## Danio rerio prkacb, protein kinase, cAMP-dependent, catalytic, beta b [ENSDARP00000105368]

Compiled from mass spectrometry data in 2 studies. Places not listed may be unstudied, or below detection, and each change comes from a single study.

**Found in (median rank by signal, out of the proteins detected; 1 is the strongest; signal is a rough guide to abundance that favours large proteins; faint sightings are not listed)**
- atrium	no. 750 of 5300 (1 study)
- ventricle	no. 820 of 5000 (1 study)
- larva	no. 3100 of 6000 (1 study)